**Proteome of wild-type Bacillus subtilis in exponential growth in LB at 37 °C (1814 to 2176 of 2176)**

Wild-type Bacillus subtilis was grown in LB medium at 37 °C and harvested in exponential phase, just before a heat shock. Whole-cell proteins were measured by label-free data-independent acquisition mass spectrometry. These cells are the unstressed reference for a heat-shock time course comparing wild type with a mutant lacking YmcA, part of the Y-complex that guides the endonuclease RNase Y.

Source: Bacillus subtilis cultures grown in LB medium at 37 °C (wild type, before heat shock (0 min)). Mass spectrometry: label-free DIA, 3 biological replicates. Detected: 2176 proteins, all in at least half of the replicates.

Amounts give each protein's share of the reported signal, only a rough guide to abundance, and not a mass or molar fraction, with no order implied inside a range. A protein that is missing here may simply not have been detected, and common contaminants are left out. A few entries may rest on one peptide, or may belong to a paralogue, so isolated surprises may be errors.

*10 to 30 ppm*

| gene | accession | protein name |
| --- | --- | --- |
| acdA | P45867 | Acyl-CoA dehydrogenase |
| adeR | P71073 | DNA-binding transcriptional activator AdeR |
| alkA | P37878 | DNA-3-methyladenine glycosylase |
| appB | P42062 | Oligopeptide transport system permease protein AppB |
| araE | P96710 | Arabinose-proton symporter |
| bceA | O34697 | Bacitracin export ATP-binding protein BceA |
| bpr | P16397 | Bacillopeptidase F |
| comQ | P33690 | Tryptophan prenyltransferase ComQ |
| cotSA | P46915 | Spore coat protein SA |
| csoR | O32222 | Copper-sensing transcriptional repressor CsoR |
| ctaB2 | P24009 | Protoheme IX farnesyltransferase 2 |
| cypC | O31440 | Fatty-acid peroxygenase |
| dfrA | P11045 | Dihydrofolate reductase |
| fhuC | P49938 | Iron(3+)-hydroxamate import ATP-binding protein FhuC |
| flhP | P39753 | Flagellar hook-basal body complex protein FlhP |
| fliH | P23449 | Probable flagellar assembly protein FliH |
| fliS | P39739 | Flagellar secretion chaperone FliS |
| garD | P42240 | Probable galactarate dehydratase (L-threo-forming) |
| gbsA | P71016 | Betaine aldehyde dehydrogenase |
| gerE | P11470 | Spore germination protein GerE |
| gerQ | P39620 | Spore coat protein GerQ |
| gluP | P54493 | Rhomboid protease GluP |
| gmuE | O05510 | Putative fructokinase |
| hemA | P16618 | Glutamyl-tRNA reductase |
| hfq | O31796 | RNA-binding protein Hfq |
| kamA | O34676 | L-lysine 2,3-aminomutase |
| kduI | P50843 | 4-deoxy-L-threo-5-hexosulose-uronate ketol-isomerase |
| khtT | O07535 | K(+)/H(+) antiporter subunit KhtT |
| lcfB | O07610 | Long-chain-fatty-acid--CoA ligase |
| leuB | P05645 | 3-isopropylmalate dehydrogenase |
| liaR | O32197 | Transcriptional regulatory protein LiaR |
| lrpC | P96582 | HTH-type transcriptional regulator LrpC |
| lysCB | A0A2K4Z9M4 | Aspartokinase II beta subunit (Aa 246->408) |
| mdtP | O32182 | Multidrug transporter protein MdtP |
| mdxE | O06989 | Maltodextrin-binding protein MdxE |
| melR | O34829 | HTH-type transcriptional repressor MelR |
| menH | P23974 | Putative 2-succinyl-6-hydroxy-2,4-cyclohexadiene-1-carboxylate synthase |
| metI | O31631 | Cystathionine gamma-synthase/O-acetylhomoserine (thiol)-lyase |
| mmgE | P45859 | Citrate/2-methylcitrate dehydratase |
| mobA | O31701 | Probable molybdenum cofactor guanylyltransferase |
| mrpC | O05260 | Na(+)/H(+) antiporter subunit C |
| nhaX | O07552 | Stress response protein NhaX |
| panD | P52999 | Aspartate 1-decarboxylase |
| pcrB | O34790 | Heptaprenylglyceryl phosphate synthase |
| pfyP | O34627 | Blue-light photoreceptor |
| pksM | P40872 | Polyketide synthase PksM |
| ppsC | P39847 | Plipastatin synthase subunit C |
| prkA | P39134 | ATP-dependent protease PrkA |
| pstS | P46338 | Phosphate-binding protein PstS |
| purC | P12046 | Phosphoribosylaminoimidazole-succinocarboxamide synthase |
| pyrE | P25972 | Orotate phosphoribosyltransferase |
| rbsD | P36946 | D-ribose pyranase |
| resC | P35162 | Cytochrome c biogenesis protein ResC |
| rhaA | O05264 | L-rhamnose isomerase |
| rlbA | P05650 | Probable ribosome maturation protein RlbA |
| rnhA | P54162 | 14.7 kDa ribonuclease H-like protein |
| rsgI | O31655 | Anti-sigma-I factor RsgI |
| rsiV | O05403 | Anti-sigma-V factor RsiV |
| safA | O32062 | SpoIVD-associated factor A |
| spo0B | P06535 | Sporulation initiation phosphotransferase B |
| sspM | Q7WY65 | Small, acid-soluble spore protein M |
| tagC | P27622 | Putative major teichoic acid biosynthesis protein C |
| thrB | P04948 | Homoserine kinase |
| xkdG | P54327 | Putative prophage capsid protein XkdG |
| xylB | P39211 | Xylulose kinase |
| yacP | P37574 | Uncharacterized protein YacP |
| ybfA | O31443 | Putative HTH-type DNA-binding domain-containing acetyltransferase YbfA |
| ybfG | O31447 | Uncharacterized protein YbfG |
| ybgG | O31463 | Homocysteine S-methyltransferase YbgG |
| ycbL | P42244 | Uncharacterized transcriptional regulatory protein YcbL |
| ycbN | P42246 | Uncharacterized ABC transporter ATP-binding protein YcbN |
| yclE | P94407 | AB hydrolase superfamily protein YclE |
| ycnB | P94422 | Uncharacterized MFS-type transporter YcnB |
| ycnL | P94434 | Uncharacterized protein YcnL |
| ydaG | P80238 | General stress protein 26 |
| ydaM | P96587 | Probable glycosyltransferase YdaM |
| ydbI | P96604 | Putative transport protein YdbI |
| ydcK | P96628 | Protein SprT-like |
| yddJ | P96647 | Uncharacterized protein YddJ |
| yddQ | P96654 | Uncharacterized isochorismatase family protein YddQ |
| ydeG | P96664 | Uncharacterized MFS-type transporter YdeG |
| ydeM | P96670 | Uncharacterized protein YdeM |
| ydgF | P96704 | Uncharacterized transporter YdgF |
| ydgG | P96705 | Uncharacterized HTH-type transcriptional regulator YdgG |
| yeeF | O31506 | Toxin YeeF |
| yerB | O34968 | Putative lipoprotein YerB |
| yerD | O34849 | Glutamate synthase large subunit-like protein YerD |
| yezE | Q7WY76 | Uncharacterized HTH-type transcriptional regulator YezE |
| yfiB | P54718 | Uncharacterized ABC transporter ATP-binding protein YfiB |
| yfjC | O31556 | Uncharacterized protein YfjC |
| yfjP | O31544 | Putative DNA-3-methyladenine glycosylase YfjP |
| yfmD | O34933 | Fe(3+)-citrate import system permease protein YfmD |
| yfmP | O06474 | HTH-type transcriptional regulator YfmP |
| yfnG | O06485 | Putative sugar dehydratase/epimerase YfnG |
| ygaO | P97029 | Uncharacterized lipoprotein YgaO |
| ygxB | P37874 | Uncharacterized protein YgxB |
| yhbF | P39133 | Uncharacterized protein YhbF |
| yhcF | P54590 | Uncharacterized HTH-type transcriptional regulator YhcF |
| yhcG | P54591 | Uncharacterized ABC transporter ATP-binding protein YhcG |
| yhcN | P54598 | Probable spore germination lipoprotein YhcN |
| yhcQ | P54601 | Spore coat protein F-like protein YhcQ |
| yheH | O07549 | Probable multidrug resistance ABC transporter ATP-binding/permease protein YheH |
| yjbI | O31607 | Group 2 truncated hemoglobin YjbI |
| yjcK | O31633 | Probable N-acetyltransferase YjcK |
| yjcS | O31641 | Uncharacterized protein YjcS |
| yjkB | O34756 | Putative ABC transporter ATP-binding protein YjkB |
| ykfB | O34508 | L-Ala-D/L-Glu epimerase |
| ykvR | O31683 | Uncharacterized protein YkvR |
| ylqG | O31745 | Uncharacterized protein YlqG |
| ynaC | P94481 | Uncharacterized protein YnaC |
| yocC | O35042 | Uncharacterized protein YocC |
| yokL | O31995 | SPbeta prophage-derived uncharacterized N-acetyltransferase YokL |
| yopC | O31935 | Putative toxin YopC |
| yorC | O31910 | SPbeta prophage-derived uncharacterized protein YorC |
| yorF | O31908 | SPbeta prophage-derived uncharacterized protein YorF |
| yphF | P39911 | Uncharacterized protein YphF |
| yprB | P50837 | Uncharacterized protein YprB |
| yqeF | P54451 | Uncharacterized lipoprotein YqeF |
| yqgS | P54496 | Lipoteichoic acid synthase-like YqgS |
| yqjN | P54551 | Uncharacterized protein YqjN |
| yqxD | P17868 | UPF0178 protein YqxD |
| yrpD | O05411 | Uncharacterized protein YrpD |
| yteR | O34559 | Unsaturated rhamnogalacturonyl hydrolase YteR |
| ytwI | O34811 | UPF0756 membrane protein YtwI |
| yuaI | O32075 | Uncharacterized N-acetyltransferase YuaI |
| yukE | C0SP85 | Protein YukE |
| yuzA | O32087 | Uncharacterized membrane protein YuzA |
| yvaF | O32228 | Uncharacterized HTH-type transcriptional regulator YvaF |
| yvaP | O32238 | Uncharacterized HTH-type transcriptional regulator YvaP |
| yvaV | C0SPB8 | Putative HTH-type transcriptional regulator YvaV |
| yvbW | O32257 | Uncharacterized amino acid permease YvbW |
| yvcR | O06980 | Uncharacterized ABC transporter ATP-binding protein YvcR |
| yvgK | O32207 | Uncharacterized protein YvgK |
| yvrG | O34989 | Sensor histidine kinase YvrG |
| ywbC | P39586 | Uncharacterized protein YwbC |
| ywnF | P71041 | Uncharacterized protein YwnF |
| yxcE | P46335 | Uncharacterized protein YxcE |
| yxiB | P42294 | Protein YxiB |
| yxlC | P94371 | Uncharacterized protein YxlC |
| yyzH | C0H3U2 | Uncharacterized membrane protein YyzH |
| zur | P54479 | Zinc-specific metallo-regulatory protein |

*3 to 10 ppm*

| symbol | accession | protein name |
| --- | --- | --- |
| abf2 | P94552 | Intracellular exo-alpha-L-arabinofuranosidase 2 |
| abfA | P94531 | Intracellular exo-alpha-(1->5)-L-arabinofuranosidase 1 |
| acuC | P39067 | Acetoin utilization protein AcuC |
| adhR | O06008 | HTH-type transcriptional regulator AdhR |
| amiN | O34640 | Amicoumacin kinase |
| arsR | P45949 | Arsenical resistance operon repressor |
| bceS | O35044 | Sensor protein BceS |
| bioB | P53557 | Biotin synthase |
| bmrR | P39075 | Multidrug-efflux transporter 1 regulator |
| bsdC | P94405 | Phenolic acid decarboxylase |
| BSU_19745 | A0A2K4Z9J2 | Antitoxin (YoyG) |
| btr | P40408 | HTH-type transcriptional activator Btr |
| cadA | O32219 | Cadmium, zinc and cobalt-transporting ATPase |
| ccdC | P45710 | Protein CcdC |
| citT | O34534 | Transcriptional regulatory protein CitT |
| coaA | P54556 | Pantothenate kinase |
| comFB | P39146 | Competence protein ComFB |
| comGD | P25956 | Competence protein ComGD |
| cotO | O31622 | Spore coat protein O |
| coxA | P94446 | Sporulation cortex protein CoxA |
| csbD | P70964 | Stress response protein CsbD |
| cwlQ | O31608 | Bifunctional muramidase/lytic transglycosylase CwlQ |
| cydC | P94366 | Glutathione/L-cysteine transport system ATP-binding/permease protein CydC |
| degA | P37947 | HTH-type transcriptional regulator DegA |
| deoR | P39140 | Deoxyribonucleoside regulator |
| dppD | P26905 | Dipeptide transport ATP-binding protein DppD |
| ecfAB | P70970 | Energy-coupling factor transporter ATP-binding protein EcfA2 |
| epsI | P71058 | Putative pyruvyl transferase EpsI |
| exoA | P37454 | Exodeoxyribonuclease |
| fhuB | P49936 | Iron(3+)-hydroxamate import system permease protein FhuB |
| flgL | P96501 | Flagellar hook-associated protein 3 |
| fliK | P23451 | Probable flagellar hook-length control protein |
| fliP | P35528 | Flagellar biosynthetic protein FliP |
| gdnC | P49856 | Probable guanidinium efflux system subunit GdnC |
| gerR | O34549 | Sporulation-specific transcriptional regulator GerR |
| glcR | P94591 | HTH-type transcriptional repressor GlcR |
| glnH | O34563 | ABC transporter glutamine-binding protein GlnH |
| glnK | P40758 | Sensor histidine kinase GlnK |
| glnL | P40759 | Transcriptional regulatory protein GlnL |
| gltP | P39817 | Proton/glutamate-aspartate symporter |
| gltR | P94501 | HTH-type transcriptional regulator GltR |
| gutR | P39143 | Transcription activator GutR |
| ilvE | O31461 | Branched-chain-amino-acid transaminase 1 |
| isp | P11018 | Major intracellular serine protease |
| kipR | P42968 | HTH-type transcriptional regulator KipR |
| leuC | P80858 | 3-isopropylmalate dehydratase large subunit |
| lrpB | P96653 | HTH-type transcriptional regulator LrpB |
| maa | P37515 | Probable maltose O-acetyltransferase |
| malL | O06994 | Oligo-1,6-glucosidase 1 |
| misCB | P54544 | Membrane protein insertase MisCB |
| mmgD | P45858 | Citrate/2-methylcitrate synthase |
| mrpE | Q7WY60 | Na(+)/H(+) antiporter subunit E |
| nadR | P39667 | Transcription repressor NadR |
| nagR | O34817 | HTH-type transcriptional repressor NagR |
| narH | P42176 | Nitrate reductase beta chain |
| nasB | P42433 | Assimilatory nitrate reductase electron transfer subunit |
| nhaK | O32212 | Sodium, potassium, lithium and rubidium/H(+) antiporter |
| nucA | P12667 | DNA-entry nuclease |
| oppF | P24137 | Oligopeptide transport ATP-binding protein OppF |
| opuCC | O32243 | Glycine betaine/carnitine/choline-binding protein OpuCC |
| panE | O34661 | 2-dehydropantoate 2-reductase |
| pgdS | P96740 | Gamma-DL-glutamyl hydrolase |
| pksA | O34381 | HTH-type transcriptional regulator PksA |
| pksG | P40830 | Polyketide biosynthesis 3-hydroxy-3-methylglutaryl-ACP synthase PksG |
| ppsD | P94459 | Plipastatin synthase subunit D |
| ppsE | O31827 | Plipastatin synthase subunit E |
| pstB2 | P46341 | Phosphate import ATP-binding protein PstB 2 |
| pxpB | P60495 | 5-oxoprolinase subunit B |
| qdoI | P42106 | Quercetin 2,3-dioxygenase |
| rapF | P71002 | Regulatory protein RapF |
| rocB | P39635 | Protein RocB |
| rulS | P46350 | RNA-binding protein YbxF |
| sdpR | O32242 | Transcriptional repressor SdpR |
| sigE | P06222 | RNA polymerase sigma-E factor |
| sinI | P23308 | Protein SinI |
| skfB | O31423 | Sporulation killing factor maturation protein SkfB |
| skfC | O31425 | Sporulation-killing factor biosynthesis protein SkfC |
| spoIIB | P37575 | Stage II sporulation protein B |
| spoIIID | P15281 | Stage III sporulation protein D |
| spoIIQ | P71044 | Stage II sporulation protein Q |
| spoVID | P37963 | Stage VI sporulation protein D |
| spoVS | P45693 | Stage V sporulation protein S |
| spoVT | P37554 | Stage V sporulation protein T |
| srtD | P54603 | Sortase D |
| sspJ | Q7WY58 | Small, acid-soluble spore protein J |
| swrD | C0H412 | Swarming motility protein SwrD |
| tdk | Q03221 | Thymidine kinase |
| tenA | P25052 | Aminopyrimidine aminohydrolase |
| tlpA | P39216 | Methyl-accepting chemotaxis protein TlpA |
| tuaF | O32269 | Teichuronic acid biosynthesis protein TuaF |
| tyrS2 | P25151 | Tyrosine--tRNA ligase 2 |
| ureC | P77837 | Urease subunit alpha |
| veg | P37466 | Protein Veg |
| xkdN | P54333 | Phage-like element PBSX protein XkdN |
| ybcH | O34795 | Uncharacterized protein YbcH |
| ybdO | O31437 | Uncharacterized protein YbdO |
| ybfN | O31454 | Uncharacterized protein YbfN |
| yclM | P94417 | Aspartokinase 3 |
| ycsI | P42966 | Putative hydro-lyase YcsI |
| ydcC | P96619 | Sporulation protein YdcC |
| ydcG | P96624 | UPF0310 protein YdcG |
| ydeF | P96663 | Uncharacterized HTH-type transcriptional regulator YdeF |
| ydeL | P96669 | Uncharacterized HTH-type transcriptional regulator YdeL |
| ydgJ | P96708 | Uncharacterized HTH-type transcriptional regulator YdgJ |
| ydgK | P96709 | Uncharacterized MFS-type transporter YdgK |
| ydhJ | O05502 | Uncharacterized protein YdhJ |
| yeeC | O34352 | Uncharacterized protein YeeC |
| yesO | O31518 | Putative ABC transporter substrate-binding protein YesO |
| yfiI | P94437 | Uncharacterized oxidoreductase YfiI |
| yfjL | P40773 | Uncharacterized protein YfjL |
| yfjQ | O31543 | Putative metal ion transporter YfjQ |
| yfkJ | O35016 | Low molecular weight protein-tyrosine-phosphatase YfkJ |
| yfkN | O34313 | Trifunctional nucleotide phosphoesterase protein YfkN |
| yhaO | O07522 | Uncharacterized metallophosphoesterase YhaO |
| yhaX | O07539 | Stress response protein YhaX |
| yhdJ | O07579 | Uncharacterized N-acetyltransferase YhdJ |
| yhdT | O07589 | UPF0053 protein YhdT |
| yitH | O06743 | Uncharacterized N-acetyltransferase YitH |
| yitJ | O06745 | Bifunctional homocysteine S-methyltransferase/5,10-methylenetetrahydrofolate reductase |
| yjfA | O34554 | Uncharacterized protein YjfA |
| yjzI | C0H3Z3 | Uncharacterized protein YjzI |
| yktA | Q45497 | UPF0223 protein YktA |
| ykuV | O31699 | Thiol-disulfide oxidoreductase YkuV |
| ykvZ | O31690 | Uncharacterized HTH-type transcriptional regulator YkvZ |
| ykzE | O31659 | Uncharacterized protein YkzE |
| ylaJ | O07634 | Probable spore germination lipoprotein YlaJ |
| yncC | P94493 | Putative metabolite transport protein YncC |
| yndH | O31812 | Uncharacterized protein YndH |
| yndJ | O31813 | Uncharacterized membrane protein YndJ |
| yneB | Q45057 | Resolvase homolog YneB |
| yneK | P45711 | Membrane protein YneK |
| yoaS | O31833 | Uncharacterized membrane protein YoaS |
| yocA | O34636 | Uncharacterized membrane protein YocA |
| yoeA | O34474 | Probable multidrug resistance protein YoeA |
| yokD | O32003 | SPbeta prophage-derived aminoglycoside N(3')-acetyltransferase-like protein YokD |
| yonA | O31957 | SPbeta prophage-derived uncharacterized protein YonA |
| yorB | O31911 | SPbeta prophage-derived uncharacterized protein YorB |
| yosS | O34919 | SPbeta prophage-derived deoxyuridine 5'-triphosphate nucleotidohydrolase YosS |
| yoyC | O68260 | Uncharacterized protein YoyC |
| yoyH | C0H437 | Uncharacterized protein YoyH |
| ypbB | P50728 | Protein YpbB |
| ypbE | P50731 | Uncharacterized protein YpbE |
| ypiP | P54171 | Uncharacterized protein YpiP |
| ypuD | P17616 | Uncharacterized protein YpuD |
| yqgB | P54485 | Uncharacterized protein YqgB |
| yqgU | P54498 | Uncharacterized lipoprotein YqgU |
| yqjD | P54541 | Putative propionyl-CoA carboxylase beta chain |
| yqjZ | P54563 | Uncharacterized protein YqjZ |
| yqkB | P54565 | Uncharacterized protein YqkB |
| yrhH | O05400 | Putative methyltransferase YrhH |
| yrhP | O05406 | Uncharacterized membrane protein YrhP |
| yrkF | P54433 | Putative sulfur carrier protein YrkF |
| yrpG | O05408 | Uncharacterized oxidoreductase YrpG |
| yrvC | O32046 | Uncharacterized protein YrvC |
| yrzL | Q7WY61 | UPF0297 protein YrzL |
| yscB | P94517 | Uncharacterized protein YscB |
| ysfB | P94536 | Uncharacterized protein YsfB |
| ysnF | P94560 | Stress response protein YsnF |
| ythP | O34977 | Uncharacterized ABC transporter ATP-binding protein YthP |
| ytmA | O34493 | Uncharacterized peptidase YtmA |
| yttA | Q795Q5 | Uncharacterized membrane protein YttA |
| yukD | P71071 | ESX secretion system protein YukD |
| yurJ | O32151 | Uncharacterized ABC transporter ATP-binding protein YurJ |
| yuxK | P40761 | Uncharacterized protein YuxK |
| yuxL | P39839 | Uncharacterized peptidase YuxL |
| yvcQ | O06979 | Sensor histidine kinase YvcQ |
| yvdP | O06997 | Uncharacterized FAD-linked oxidoreductase YvdP |
| yvkB | O34643 | Uncharacterized HTH-type transcriptional regulator YvkB |
| yvrA | O34631 | Uncharacterized ABC transporter ATP-binding protein YvrA |
| yvsH | O32204 | Putative arginine/ornithine antiporter |
| yvyC | P39737 | Uncharacterized protein YvyC |
| yvyG | P39808 | Uncharacterized protein YvyG |
| ywdI | P39617 | Uncharacterized protein YwdI |
| ywkD | P45871 | Uncharacterized protein YwkD |
| ywoF | P94576 | Uncharacterized protein YwoF |
| ywqC | P96715 | Probable capsular polysaccharide biosynthesis protein YwqC |
| ywqD | P96716 | Tyrosine-protein kinase YwqD |
| ywrB | O05216 | Uncharacterized transporter YwrB |
| yxbF | P46330 | Uncharacterized HTH-type transcriptional regulator YxbF |
| yxdJ | P42421 | Transcriptional regulatory protein YxdJ |
| yxeQ | P54956 | Uncharacterized protein YxeQ |
| yxiS | P42310 | Uncharacterized protein YxiS |
| yxlF | P94374 | Uncharacterized ABC transporter ATP-binding protein YxlF |
| yxzC | O32286 | Uncharacterized protein YxzC |
| yybM | P37491 | Uncharacterized protein YybM |
| yycN | O32293 | Uncharacterized N-acetyltransferase YycN |

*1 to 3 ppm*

| gene name | accession | description |
| --- | --- | --- |
| bacD | P39641 | Alanine--anticapsin ligase |
| bcrC | P94571 | Undecaprenyl-diphosphatase BcrC |
| carA | P36838 | Carbamoyl phosphate synthase arginine-specific small chain |
| citR | P39127 | HTH-type transcriptional regulator CitR |
| cotB | P07789 | Spore coat protein B |
| cydD | P94367 | Glutathione/L-cysteine transport system ATP-binding/permease protein CydD |
| gmuB | O05505 | PTS system oligo-beta-mannoside-specific EIIB component |
| kinA | P16497 | Sporulation kinase A |
| leuA | P94565 | 2-isopropylmalate synthase |
| proJ | O07509 | Glutamate 5-kinase 2 |
| purN | P12040 | Phosphoribosylglycinamide formyltransferase |
| sodF | O35023 | Probable superoxide dismutase [Fe] |
| spoIIIAH | P49785 | Stage III sporulation protein AH |
| sspE | P07784 | Small, acid-soluble spore protein gamma-type |
| sspG | Q7WY59 | Small, acid-soluble spore protein G |
| swrB | P40405 | Swarming motility protein SwrB |
| ycdG | O34364 | Probable oligo-1,6-glucosidase 2 |
| yetM | O06489 | Putative FAD-dependent monooxygenase YetM |
| yfmG | O34722 | Uncharacterized protein YfmG |
| yheI | O07550 | Probable multidrug resistance ABC transporter ATP-binding/permease protein YheI |
| yhfF | O07604 | Uncharacterized protein YhfF |
| yisV | Q796Q6 | Uncharacterized HTH-type transcriptional regulator YisV |
| yjcF | O31628 | Uncharacterized N-acetyltransferase YjcF |
| yjhB | C0SPC3 | Putative ADP-ribose pyrophosphatase YjhB |
| yoaH | C0SP89 | Putative methyl-accepting chemotaxis protein YoaH |
| yopH | O31930 | SPbeta prophage-derived uncharacterized protein YopH |
| yqaR | P45914 | Uncharacterized protein YqaR |
| yrkQ | P54444 | Sensor histidine kinase YrkQ |
| ytzA | O32064 | UPF0716 protein YtzA |
| yueC | O32100 | ESX secretion system protein YueC |
| yxxB | P39139 | Uncharacterized protein YxxB |
| yycB | P37482 | Uncharacterized transporter YycB |

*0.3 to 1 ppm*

| gene | accession | protein |
| --- | --- | --- |
| epr | P16396 | Minor extracellular protease Epr |
| thiC | P45740 | Phosphomethylpyrimidine synthase |
| yfhI | O31577 | Uncharacterized MFS-type transporter YfhI |
| yqcK | P45945 | Probable trivalent organoarsenical cleaving enzyme |